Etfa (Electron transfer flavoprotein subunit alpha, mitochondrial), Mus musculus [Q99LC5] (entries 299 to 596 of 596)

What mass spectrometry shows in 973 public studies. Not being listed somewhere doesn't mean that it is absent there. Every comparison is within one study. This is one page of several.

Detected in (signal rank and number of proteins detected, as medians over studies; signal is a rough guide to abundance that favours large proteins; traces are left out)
kidney abscess (Mus musculus with Staphylococcus aureus) — no. 500 of 2100 (1 study)
brainstem — no. 630 of 3300 (1 study)
1-cell embryo — no. 490 of 2000 (2 studies, 450 to 530)
full-grown oocytes — no. 620 of 3200 (2 studies, 510 to 740)
bone marrow-derived macrophages (Mus musculus with Mycobacterium avium) — no. 510 of 2100 (1 study)
2-cell embryo — no. 480 of 1800 (2 studies, 470 to 490)
MII oocytes — no. 820 of 5200 (3 studies, 390 to 1200)
cortical projection neurons — no. 440 of 1400 (1 study)
carotid artery — no. 200 of 300 (1 study)
Pfa1 cells — no. 740 of 4100 (1 study)
oocytes — no. 520 of 2000 (7 studies, 240 to 1200)
blood myeloid cells — no. 900 of 6000 (1 study)
retina — no. 640 of 3100 (15 studies, middle half 550 to 710)
CLU177 cells — no. 750 of 4100 (1 study)
cardiac endothelial cells — no. 540 of 2100 (1 study)
back skin dermis — no. 510 of 1900 (1 study)
mammary xenograft tumor (Homo sapiens with Mus musculus) — no. 1100 of 8100 (1 study)
cecal contents (microbial community with Mus musculus) — no. 520 of 1800 (1 study)
morula — no. 600 of 2400 (4 studies, 560 to 1100)
small cell lung cancer cells — no. 930 of 5700 (1 study)
midbrain — no. 870 of 5100 (1 study)
metaphase II oocytes — no. 500 of 1600 (1 study)
pancreatic cancer organoids — no. 890 of 5100 (1 study)
embryo — no. 920 of 5400 (2 studies, 670 to 1200)
inhibitory forebrain neurons — no. 770 of 3800 (1 study)
seminal vesicle — no. 300 of 560 (1 study)
embryonic heart ventricle — no. 280 of 500 (1 study)
head — no. 970 of 5800 (1 study)
cornea (Mus musculus with Homo sapiens) — no. 380 of 830 (1 study)
4-cell embryo — no. 550 of 1700 (4 studies, 460 to 1200)
spermatogonia — no. 1000 of 5900 (2 studies, 610 to 1400)
hippocampal CA pyramidal cell layer — no. 820 of 3800 (1 study)
retinal progenitor cells — no. 920 of 4700 (1 study)
8-cell embryo — no. 580 of 1900 (4 studies, 400 to 1200)
splenic CD4+ T cells — no. 570 of 1700 (1 study)
caudate putamen — no. 530 of 1500 (1 study)
skeletal muscle endothelial cells — no. 400 of 810 (1 study)
dendritic cells — no. 330 of 560 (1 study)
urine — no. 630 of 2000 (1 study)
round spermatids — no. 1100 of 6100 (2 studies, 1100 to 1200)
late 1-cell embryo — no. 1000 of 5200 (2 studies, 710 to 1400)
dentate gyrus — no. 890 of 3800 (2 studies, 390 to 1400)
late 2-cell embryo — no. 1100 of 5200 (2 studies, 770 to 1300)
bone marrow stromal cells — no. 420 of 800 (1 study)
dentate gyrus granule cell layer — no. 910 of 3700 (1 study)
mast cells — no. 1200 of 6600 (1 study)
hepatocellular carcinoma tumor — no. 510 of 1100 (1 study)
intestinal smooth muscle — no. 480 of 960 (1 study)
lung endothelial cells — no. 470 of 900 (1 study)
forebrain excitatory neurons — no. 1100 of 4700 (1 study)
tail tendon — no. 800 of 2300 (1 study)
Pfa1 embryonic fibroblasts — no. 750 of 1900 (1 study)
E0771 cells — no. 1300 of 6000 (1 study)
lung tumor-derived cells — no. 740 of 1800 (1 study)
mammary tumor cells — no. 910 of 2800 (2 studies, 410 to 1400)
reticulocytes — no. 780 of 2000 (1 study)
intestinal crypts — no. 1100 of 3800 (2 studies, 490 to 1700)
cornea — no. 560 of 1000 (2 studies, 380 to 730)
neural progenitor cells — no. 890 of 2400 (3 studies, 320 to 1000)
synovial fluid — no. 840 of 2000 (1 study)
induced regulatory T cells — no. 1200 of 3800 (1 study)
cone photoreceptors — no. 650 of 1100 (1 study)
saliva — no. 1100 of 2700 (1 study)
lens fiber cells — no. 1000 of 2300 (1 study)
activated CD4+ T cells — no. 1900 of 4600 (2 studies, 860 to 3000)
cerebral microvessels — no. 1400 of 2300 (1 study)
hippocampal graft (Homo sapiens with Mus musculus) — no. 2600 of 7600 (1 study)
peripheral nerve — no. 1700 of 2900 (1 study)

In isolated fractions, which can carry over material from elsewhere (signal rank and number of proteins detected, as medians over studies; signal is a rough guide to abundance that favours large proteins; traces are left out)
heart left ventricle, soluble fraction — no. 18 of 3800 (1 study)
kidney tubular epithelial cells, mitochondria — no. 14 of 1400 (1 study)
brown adipose tissue, mitochondria — no. 16 of 1100 (7 studies, 4 to 53)
brown adipocytes, mitochondria — no. 31 of 3200 (1 study)
kidney, nuclear extract — no. 50 of 7200 (1 study)
kidney, mitochondria — no. 20 of 1100 (2 studies, 11 to 29)
liver, mitochondria — no. 24 of 1600 (9 studies, middle half 20 to 38)
heart, mitochondria — no. 19 of 890 (16 studies, middle half 15 to 39)
liver, cytoplasm — no. 54 of 6600 (1 study)
liver, nuclear extract — no. 55 of 6500 (1 study)
primary hepatocytes, insoluble fraction — no. 46 of 2200 (1 study)
skeletal muscle, mitochondria — no. 26 of 680 (2 studies, 18 to 35)
liver, membranes — no. 67 of 3500 (1 study)
small intestinal epithelial cells, membranes — no. 95 of 6400 (1 study)
bone marrow, membranes — no. 110 of 8500 (1 study)
heart, membranes — no. 86 of 3800 (2 studies, 79 to 92)
hepatic stellate cells, membranes — no. 92 of 3900 (1 study)
splenic dendritic cells, intracellular compartment — no. 62 of 1500 (1 study)
heart, decellularized extracellular matrix — no. 100 of 2600 (1 study)
brain microvessels, microvascular fragments — no. 200 of 9100 (1 study)
brain, mitochondria — no. 130 of 2400 (3 studies, 96 to 160)
gastrocnemius muscle, soluble fraction — no. 180 of 4300 (1 study)
liver, extracellular matrix — no. 150 of 2800 (1 study)
lung, nuclear extract — no. 250 of 7400 (1 study)
C2C12 cells, cytoplasm — no. 240 of 6900 (1 study)
striatum, synaptic mitochondria — no. 96 of 1000 (1 study)
skeletal muscle, soluble fraction — no. 170 of 3100 (1 study)
skeletal muscle, cytosol — no. 120 of 1500 (1 study)
embryonic fibroblasts, membranes — no. 200 of 3700 (1 study)
small intestine, extracellular vesicles — no. 100 of 900 (1 study)
kidney, extracted fraction — no. 160 of 2300 (1 study)
dental epithelium, nucleus — no. 160 of 2000 (1 study)
liver, post-nuclear supernatant — no. 270 of 3800 (1 study)
intestinal organoids, mitochondria — no. 250 of 2700 (1 study)
pancreas, soluble fraction — no. 300 of 4000 (1 study)
liver, extracellular vesicles — no. 180 of 1400 (1 study)
lung, soluble fraction — no. 210 of 1900 (1 study)
gonadal white adipocytes, culture medium — no. 420 of 6900 (1 study)
dental epithelium, cytoplasm — no. 140 of 790 (1 study)
liver, nucleus — no. 270 of 2800 (1 study)
striatum, synaptosomes — no. 470 of 7800 (1 study)
cerebellum, synaptic membranes — no. 310 of 3000 (1 study)
skeletal muscle, myofibrillar fraction — no. 200 of 1100 (1 study)
skeletal muscle, integral membranes — no. 200 of 1100 (1 study)
triceps brachii muscle, soluble fraction — no. 160 of 720 (1 study)
cerebellar neurons, axons — no. 210 of 1100 (1 study)
retina photoreceptor segments, photoreceptor segments — no. 350 of 3000 (1 study)
frontal cortex, synaptosomes — no. 350 of 3000 (1 study)
cerebral cortex, synaptosomes — no. 520 of 6400 (2 studies, 440 to 590)
hippocampus, P2 membrane fraction — no. 350 of 2900 (1 study)
inferior colliculus, synaptosome-enriched P2 fraction — no. 460 of 4700 (1 study)
brain, synaptic vesicles — no. 400 of 3100 (1 study)
hippocampus, FACS-sorted mossy fiber synaptosomes — no. 360 of 2400 (1 study)
lung, insoluble fraction — no. 320 of 2000 (1 study)
primary myoblasts, cytoplasm — no. 450 of 3800 (1 study)
brain and spinal cord, myelin — no. 480 of 4400 (1 study)
brain, synaptoneurosomes — no. 480 of 4300 (1 study)
hippocampus, synaptosomes — no. 460 of 3900 (6 studies, 350 to 610)
stem cells, chromatin — no. 490 of 4300 (1 study)
heart, integral membranes — no. 250 of 1100 (1 study)
Neuro-2a cells, soluble fraction — no. 280 of 1300 (1 study)
synaptosomes — no. 380 of 2300 (2 studies, 370 to 400)
prefrontal cortex, synaptic membranes — no. 450 of 3100 (1 study)
cortical neuron soma, soma — no. 630 of 5800 (1 study)
hippocampus, synaptic membranes — no. 450 of 2900 (1 study)
cerebral cortex, synaptoneurosomes — no. 630 of 5500 (2 studies, 280 to 980)
MIN6 cells, extracellular vesicles — no. 300 of 1100 (1 study)
GT1-7 cells, mitochondria — no. 540 of 3400 (1 study)
iKras PDAC cells, OOPS organic phase — no. 480 of 2600 (1 study)
retina outer nuclear layer, outer nuclear layer — no. 530 of 3200 (1 study)
T-cell blasts, T-cell immunological synaptosomes — no. 550 of 3300 (1 study)
adipocytes, extracellular vesicles — no. 420 of 1800 (1 study)
skeletal muscle, insoluble fraction — no. 420 of 1800 (1 study)
bone marrow-derived dendritic cells, phagosomes — no. 520 of 2300 (1 study)
urinary bladder, integral membranes — no. 480 of 1800 (1 study)
tail tendon, soluble fraction — no. 570 of 2600 (1 study)
striatum, synaptic membranes — no. 600 of 2700 (2 studies, 570 to 630)
embryonic stem cells, cytosol — no. 690 of 3300 (1 study)
brain endothelial cells, extracellular vesicles — no. 870 of 4900 (1 study)
striatum synaptosomes, synaptosomes — no. 630 of 2500 (1 study)
brain, membranes — no. 760 of 3700 (4 studies, 94 to 950)
retina, membranes — no. 820 of 4200 (1 study)
small intestinal epithelial cells, cytosol — no. 900 of 4900 (1 study)
cortical neuron neurites, neurites — no. 870 of 4500 (1 study)
primary hepatocytes, culture medium — no. 700 of 2900 (1 study)
embryonic stem cells, nucleus — no. 980 of 5400 (2 studies, 440 to 1500)
hippocampus, cytosol — no. 1200 of 7800 (1 study)
lung, extracellular vesicles — no. 820 of 3600 (1 study)
spinal cord, insoluble fraction — no. 870 of 3800 (1 study)
pluripotent stem cells, chromatin — no. 1100 of 5600 (1 study)
GT1-7 cells, light organelle pellet — no. 870 of 3500 (1 study)
E0771 LM2 cells, plasma membrane — no. 920 of 3300 (1 study)
hepatic stellate cells, cytosol — no. 890 of 3100 (1 study)
brain, nucleus — no. 880 of 3100 (1 study)
cerebral cortex, cytosol — no. 1700 of 8200 (1 study)
bone marrow, cytoplasm — no. 1800 of 8000 (1 study)

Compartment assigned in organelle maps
mitochondrion — cortical neurons, primary neurons, kidney, liver, tibialis anterior muscle, E14TG2a cells, RAW264.7 cells

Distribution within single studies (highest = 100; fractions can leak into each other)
brown adipose tissue mitochondria 100, heart mitochondria 99, liver mitochondria 58, kidney mitochondria 44
blastocyst 100, morula 41, metaphase II oocytes 40, germinal vesicle oocytes 39, down to 8-cell embryo 29
left ventricle 100, right ventricle 98, left atrium 42, right atrium 38
heart 100, liver 65, kidney 57, skeletal muscle 41, down to cerebellum 27
kidney 100, liver 97, brain 44
intestinal villus 100, intestinal smooth muscle 29, intestinal crypt (Paneth cell-enriched) 4
kidney 100, lung 22, spleen 5, thymus 4
blastocyst 100, morula 62, MII oocytes 52, 4-cell embryo 52, down to late 2-cell embryo 44
skeletal muscle 100, muscle-tendon junction 80, tendon 32
liver 100, kidney 93, brain 34
heart 100, liver 23, skeletal muscle 23, kidney 21, down to small intestine 1
fractions of 4T1 cells: blebbisomes 100, 2800 g pellet 23, motile vesicles 22, large extracellular vesicles 13, down to small extracellular vesicles 2

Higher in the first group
biceps femoris muscle of young mice; voluntary wheel running vs sedentary, male mice at ZT4: 1.7× (n=3)
biceps femoris muscle of young mice; voluntary wheel running vs sedentary, female mice at ZT4: 1.6× (n=3)
biceps femoris muscle of young mice; voluntary wheel running vs sedentary, female mice at ZT16: 1.8× (n=3)
blastocysts from C57BL/6J female x PWK/PhJ male mice, cultured in vitro from 8-cell embryos vs full-grown oocytes of C57BL/6J female mice; blastocyst vs full-grown oocyte: 3.5× (n=2)
brain of C57BL/6J mice; 4 weeks vs 1 week of age: 2× (n=9)
brown adipose tissue of mice; 12 weeks high-fat diet vs chow diet, in wild type: 1.8× (n=4)
mouse embryonic fibroblasts and early iPSC colonies during reprogramming with Yamanaka factors; CYLD-deficient vs wild-type, day 3 of reprogramming: 2.1× (n=3)
mouse embryonic fibroblasts and early iPSC colonies during reprogramming with Yamanaka factors; CYLD-deficient vs wild-type, day 4 of reprogramming: 1.8× (n=3)
immortalized mouse embryonic fibroblasts; Clpp knockout plus Lonp1 knockdown vs control: 2× (n=3)
immortalized mouse embryonic fibroblasts; Lonp1 siRNA knockdown vs non-targeting siRNA, both in Clpp knockout cells: 1.7× (n=3)
gastrocnemius muscle of adult male mice; COX10 knockout vs wild type: 1.8× (n=3)
mini-gut organoids grown from mouse Lgr5+ intestinal stem cells in Matrigel; differentiated enterocyte-like state (Wnt inhibition with IWP-2) vs crypt-like state (Wnt stimulation with CHIR99021): 2.1× (n=3)
mini-gut organoids grown in Matrigel from mouse Lgr5+ intestinal stem cells; differentiated (Wnt inhibition, IWP-2) vs crypt-like (Wnt stimulation, CHIR99021): 2.1× (n=3)
kidney of C57BL/6J mice; 4 weeks vs 1 week of age: 3.5× (n=10)
liver tissue of adult male C57BL/6N mice on a high-fat diet; IMT vs vehicle, both on a high-fat diet: 1.9× (n=3)
cytoplasmic fraction of livers from 3-month-old C57BL/6 mice; p62 T352A knock-in vs p62 wild type, both with hepatocyte Atg7 knockout: 1.6×
oocyte-like cells (mini-oocytes) induced in culture from mouse embryonic stem cells vs fully grown oocytes collected from ovaries of mice; 4F mini-oocytes (day 21) vs in vivo fully grown oocytes: 2.4× (n=3)
oocyte-like cells (mini-oocytes) induced in culture from mouse embryonic stem cells vs fully grown oocytes collected from ovaries of mice; 8F mini-oocytes (day 21) vs in vivo fully grown oocytes: 2.2× (n=3)
primary hepatocytes isolated from liver of adult male C57BL/6NTac mice and 2D-cultured vs liver of adult male C57BL/6NTac mice; 24 h 2D culture of primary hepatocytes vs whole liver: 2.9× (n=8)
phagosomes isolated from RAW264.7 mouse macrophages; IFN-γ activation vs resting: 1.9× (n=3)
sorted blood reticulocytes of mice; Ube2h conditional knockout (Vav1-Cre) vs wild type: 1.4× (n=3)
subcutaneous white adipose tissue of male C57BL/6J mice; cold (5 °C) vs thermoneutral (30 °C), 3 weeks: 3.4× (n=5)
testis of 11-month-old male mice; human aromatase overexpression (AROM+) vs wild type: 1.7× (n=3)
testes of adult mice; Mov10l1 conditional knockout vs littermate control: 1.7× (n=5)
white adipose tissue of mice; 5% protein vs 20% protein diet, both high-carbohydrate, wild type: 2.3× (n=4)

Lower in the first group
3T3-L1 adipocytes differentiated in culture; Lactobacillus reuteri lysate vs untreated, day 8 of differentiation: 2× (n=4)
bone marrow-derived macrophages from C57BL/6 mice differentiated in culture with M-CSF; PGN4.9 nanoadjuvant vs no nanoadjuvant, in IL-4-polarised macrophages: 1.8× (n=3)
myelin purified from brains of mice; Fa2h knockout vs wild type, at 13 months of age: 1.9× (n=3)
cochleae of male BALB/c mice vs cochleae of adult male BALB/c mice; neonatal vs normal-hearing adult: 1.7× (n=3)
EpCAM+ colonic epithelial cells sorted from distal colon of C57BL/6 mice; wild-type C. rodentium-attached cells (6 dpi) vs uninfected: 1.7× (n=3)
EpCAM+ colonic epithelial cells sorted from distal colon of C57BL/6 mice; CRM12 C. rodentium-attached cells (6 dpi) vs uninfected: 1.5× (n=3)
in vitro activated cytotoxic T lymphocytes from mouse, maintained in IL-2; Usp30 knockout vs wild type, IL-2 maintained: 2.7× (n=4)
in vitro activated cytotoxic T lymphocytes from mouse, maintained in IL-2; Usp30 knockout vs wild type, both restimulated with anti-CD3 for 4.5 h: 2.5× (n=4)
in vitro activated cytotoxic T lymphocytes from mouse, maintained in IL-2; Usp30 knockout vs wild type, both restimulated with anti-CD3 for 4.5 h plus cycloheximide: 3× (n=4)
mouse embryonic stem cells (E14TG2a) differentiated towards epiblast-like cells; 24 h of epiblast-like cell induction vs untreated: 1.5× (n=4)
mouse embryonic stem cells (E14TG2a) differentiated towards epiblast-like cells; 48 h of epiblast-like cell induction vs untreated: 2× (n=4)
mouse embryonic stem cells (E14TG2a) differentiated towards epiblast-like cells; 72 h of epiblast-like cell induction vs untreated: 2× (n=4)
mouse E14Tg2a embryonic stem cells; serum/LIF steady state vs 2iL ground state: 1.9× (n=3)
mouse E14Tg2a embryonic stem cells; epiblast-like stem cells (72 h) vs 2iL ground state: 1.7× (n=3)
mouse E14Tg2a embryonic stem cells; 2iL to serum/LIF for 3 days vs 2iL: 1.6× (n=3)
epiblast-like cells differentiated for 48 h from mouse J1 embryonic stem cells vs naive mouse J1 embryonic stem cells cultured in 2i/LIF; epiblast-like cells (48 h differentiation) vs naive embryonic stem cells, both wild type: 2.1× (n=3)
epididymal visceral white adipose tissue of mice; 4 weeks high-fat diet then 4 weeks chow vs 8 weeks regular chow: 2.1× (n=5)
mouse embryonic stem cell-derived gastruloids; 48 h vs 0 h: 1.7× (n=3)
mouse embryonic stem cell-derived gastruloids; 72 h vs 0 h: 2.1× (n=3)
mouse embryonic stem cell-derived gastruloids; 96 h vs 0 h: 1.7× (n=3)
mouse embryonic stem cell-derived gastruloids; 120 h vs 0 h: 1.8× (n=3)
medium conditioned for 24 h by gonadal white adipose tissue adipocytes from high-fat-diet-fed mice; medium from Atg7 knockout adipocytes vs medium from wild type adipocytes, both on high-fat diet: 1.8× (n=4)
hearts of 26-day-old Bud23 fl/fl mice; Bud23 knockout (Mck-Cre) vs Cre-negative littermate control: 1.9× (n=3)
NP-40 soluble fraction of left ventricles of 14-17 week old mice; Rbm20 P635L knock-in vs wild type: 1.3× (n=6)
NP-40 soluble fraction of left ventricles of 14-17 week old mice; Rbm20 R636Q knock-in vs wild type: 1.4× (n=6)
RNA-crosslinked protein interface fraction (OOPS) of mouse iKras pancreatic ductal adenocarcinoma cells; Kras G12D induction (doxycycline 24 h) vs uninduced: 1.6× (n=6)
immortalized bone-marrow-derived macrophages from mice; Pam3CSK4 priming then transfected Kdo2-lipid A vs untreated: 1.5× (n=3)
immortalized bone-marrow-derived macrophages from mice; Pam3CSK4 priming then transfected lipid IVa vs untreated: 2.7× (n=3)
intestinal epithelial cells isolated from the colon of mice; wild-type Citrobacter rodentium infection vs uninfected: 1.5× (n=2)
kidney of adult mice; unilateral ureteral obstruction vs sham operation: 4.9× (n=5)
liver of BALB/c nude mice; SEKI melanoma xenograft cachexia vs tumour-free controls, females: 1.5× (n=2)
liver of BALB/c nude mice; SEKI melanoma xenograft cachexia vs tumour-free controls, males: 1.4× (n=2)
liver of 1-year-old mice; Fbxl4 knockout vs wild type: 1.6× (n=3)
liver of male C57BL/6 mice; CCl4 vs olive oil control: 1.4× (n=3)
liver of LAP-tTA/tetO-MYC mice; MYC-driven hepatocellular carcinoma (MYC on) vs normal liver (MYC off): 5.2× (n=9)
livers of adult female mice after 24 h fasting; hepatocyte Tsc1 knockout vs wild type: 1.4× (n=4)
livers of adult female mice after 24 h fasting; hepatocyte Tsc1 knockout with RagA GTP vs wild type: 2× (n=4)
cytoplasmic fraction of livers from 3-month-old C57BL/6 mice; hepatocyte-specific Atg7 knockout vs control: 1.8×
cytoplasmic fraction of livers from 3-month-old C57BL/6 mice; hepatocyte Atg7 knockout with p62 S351A vs control: 1.7×
purified monocytic myeloid-derived suppressor cells differentiated ex vivo from bone marrow of C57BL/6 mice vs ex vivo differentiated bone marrow-derived myeloid cells of C57BL/6 mice cultured in B16F0-MCSF conditioned medium; monocytic MDSC vs TAM: 2.6× (n=3)
mouse NIH-3T3 fibroblasts; valinomycin vs vehicle: 9.4× (n=3)
mouse NIH-3T3 fibroblasts; valinomycin with oleic acid vs valinomycin alone: 2.6× (n=3)
right ventricle of mice; Pkp2 conditional knockout vs control: 2× (n=5)
laser-microdissected type I fibers of soleus and tibialis anterior muscle from mice; homozygous R349P desmin knock-in vs wild type, type I fibers: 2.1× (n=3)
laser-microdissected type IIa fibers of soleus and tibialis anterior muscle from mice; homozygous R349P desmin knock-in vs wild type, type IIa fibers: 2.4× (n=3)
superior mesenteric artery of 14-week-old mice; smooth muscle-specific LRP1 knockout vs wild type: 1.6× (n=4)
24 h urine collections from adult LRP2(fl/fl);apoE-Cre mice; proximal tubule megalin deletion vs Cre-negative control, before cardiac arrest and CPR: 2.6× (n=2)

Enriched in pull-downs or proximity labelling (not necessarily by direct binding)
APEX2 proximity-labelling streptavidin pull-downs from mouse C2C12 myoblasts; Twinkle-APEX2 vs empty vector: quantified only in Twinkle-APEX2 (n=3)
APEX2 proximity-labelling streptavidin pull-downs from mouse C2C12 myoblasts; Twinkle-K320E-APEX2 vs empty vector: quantified only in K320E-APEX2 (n=3)
streptavidin pull-downs of biotin-tetrazine clicked proteins from mouse DC2.4 dendritic cells; 10 µM sterculic acid vs vehicle, no LPS: 2.1× (n=3)
streptavidin pull-downs of biotin-tetrazine clicked proteins from mouse DC2.4 dendritic cells; 10 µM sterculic acid vs vehicle, both after 100 ng/mL LPS for 24 h: 2.3× (n=3)
anti-FLAG pull-downs from Atg7 knockout mouse embryonic fibroblasts; ATG7(2) pull-down vs empty vector pull-down: 3× (n=3)
streptavidin pull-downs of mitochondrial proximity-labeled proteins from dissociated kidney cells of healthy C57BL/6 mice; photocatalyst CAT-S labeling vs no-catalyst control: 2.5× (n=3)
streptavidin pull-downs from mouse N2a cells stably expressing myc-APEX2-CCNF; APEX2-CCNF biotinylation with biotin-phenol vs without biotin-phenol: 4.2× (n=3)
streptavidin pull-downs from plantar paw skin of adult mice fed biotin water; Advillin-Cre TurboID vs Cre-negative control, both given biotin water: 4.8× (n=9)
antibody-guided proximity-labeling pull-downs from mouse RAW264.7 macrophage cells; SSBP1 antibody vs PABPC1 antibody: 3.6× (n=3)
streptavidin pull-downs of biotinylated proteins from mouse RAW264.7 macrophage cells expressing TurboID; TurboID-TTP pull-down vs TurboID alone, both after epoxomicin for 4 h: 2.8× (n=3)

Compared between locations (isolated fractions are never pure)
extracellular vesicles from mouse 4T1 breast cancer cells; MoVes vs small EVs: 12× higher (n=3)
Mus musculus brain; MDVs vs parental mitochondria, PINK1 wild-type: 4.9× lower (n=3)
Mus musculus brain; MDVs vs parental mitochondria, PINK1 knockout: 4.7× lower (n=3)
Mus musculus; brain capillary fraction vs whole brain lysate: 2.4× higher (n=4)
Mus musculus; isolated brain endothelial cells vs full brain tissue: 2.2× higher (n=4)
Mus musculus; cerebellum vs frontal cortex: 1.7× higher (n=8)
Mus musculus; GFP-positive interneurons vs GFP-negative cells, both from sham mice: 1.7× lower (n=6)
Mus musculus mitochondria; heart vs skeletal muscle mitochondria, fed: 1.7× higher (n=5)
Mus musculus; heart vs skeletal muscle: 2.4× higher (n=4)
laser-capture microdissected regions of mouse small intestine; crypt region (Paneth cell-enriched) vs villi: 25× lower (n=3)
laser-capture microdissected regions of mouse small intestine; crypt region (Paneth cell-enriched) vs smooth muscle: 5.8× lower (n=3)
Mus musculus; kidney vs brain: 2.3× higher (n=2)
Mus musculus; kidney vs brain: 2.7× higher (n=2)
Mus musculus nuclear extract; kidney vs liver, ZT7: 2× higher (n=3)
Mus musculus nuclear extract; kidney vs liver, ZT10: 1.6× lower (n=3)
Mus musculus; abscess vs cortex, 4 days post infection: 3.6× lower (n=3)
heart tissue of mice; left atrium vs left ventricle: 2.3× lower (n=3)
Mus musculus; Lgr5-high cells vs Lgr5-low cells: 1.5× lower (n=12)
Mus musculus mitochondria; liver vs heart: 1.7× lower (n=5)
Mus musculus; liver vs brain: 2.2× higher (n=2)
Mus musculus liver; pericentric heterochromatin vs whole nuclei, liver: 480× lower (n=3)
Mus musculus; liver vs brain: 2.9× higher (n=2)
Mus musculus; lung vs kidney: 5.3× lower (n=3)
Mus musculus nuclear extract; lung vs liver, ZT7: 1.5× lower (n=3)
Mus musculus nuclear extract; lung vs liver, ZT10: 7.9× lower (n=3)
Mus musculus; mesangial cells vs endothelial cells: 1.7× higher (n=5)
Mus musculus; outer nuclear layer vs photoreceptor segments, in control mice: 1.9× lower (n=6)
heart tissue of mice; right atrium vs right ventricle: 2.6× lower (n=3)
myosin-heavy-chain-immunolabeled, laser-microdissected skeletal muscle fibers from soleus and tibialis anterior of wild-type mice; type IIb vs type I fibers: 2.1× lower (n=15)
myosin-heavy-chain-immunolabeled, laser-microdissected skeletal muscle fibers from soleus and tibialis anterior of wild-type mice; type IIx vs type I fibers: 2.3× lower (n=13)
Mus musculus; epithelial cell-enriched fraction vs whole jejunum tissue: 1.7× higher (n=9)
Mus musculus T-cell blasts; TIS vs parental cell lysate: 7.3× lower (n=3)
Mus musculus T-cell blasts; exosomes vs parental cell lysate: 3.2× lower (n=3)
Mus musculus T-cell blasts; exosomes vs parental cell lysate: 9.3× lower (n=3)
soleus muscle of mice, dissected into parts; tendon vs central muscle: 3.1× lower (n=4)
soleus muscle of mice, dissected into parts; tendon vs muscle-tendon junction: 2.6× lower (n=4)

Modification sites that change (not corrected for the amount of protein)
S140 phosphorylation (Q99LC5): mouse 3T3-L1 adipocytes differentiated in culture; dexamethasone vs untreated, both unstimulated: 1.6× higher (n=4)
S140 phosphorylation (Q99LC5): mouse Ba/F3 pro-B cells expressing JAK2 V617F; Ybx1 shRNA knockdown vs non-targeting shRNA: 1.7× lower (n=4)
S140 phosphorylation (Q99LC5): mouse embryonic stem cells grown in SILAC medium; etoposide (0.5 µM, 4 h) vs untreated: 2.4× higher (n=2)